Sidt2, SID1 transmembrane family member 2 in Rattus norvegicus

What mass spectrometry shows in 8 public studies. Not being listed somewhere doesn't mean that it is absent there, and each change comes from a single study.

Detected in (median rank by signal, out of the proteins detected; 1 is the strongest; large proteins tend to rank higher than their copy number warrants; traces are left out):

• biotube graft [no. 1000 of 1600 (1 study)]
• R28 cells [no. 2100 of 4200 (1 study)]
• NR8383 cells [no. 2900 of 6000 (1 study)]
• bone marrow mesenchymal stromal cells [no. 3200 of 7300 (1 study)]
• cardiomyocytes [no. 3300 of 5500 (1 study)]
• cultured neuronal cells [no. 3800 of 6300 (1 study)]
• INS-1E cells [no. 6600 of 10000 (1 study)]

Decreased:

• membrane-enriched fraction of rat L6 myoblast cell line differentiated into myotubes | 7-day myotubes vs undifferentiated myoblasts | 1.7× (n=3)